# Drosophila melanogaster Usp8 Ubiquitin carboxyl-terminal hydrolase [Q9VDD8]

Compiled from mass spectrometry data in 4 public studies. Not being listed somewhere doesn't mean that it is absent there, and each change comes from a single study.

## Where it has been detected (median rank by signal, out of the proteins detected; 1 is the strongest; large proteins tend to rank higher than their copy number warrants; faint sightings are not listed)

S2R+ cells — no. 1800 of 4200 (1 study)
testis — no. 2400 of 5700 (1 study)
prepupa — no. 3500 of 6900 (1 study)

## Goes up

dissected guts of adult female Drosophila melanogaster | P. entomophila infection (16 h) vs uninfected | 1.6-fold (n=5)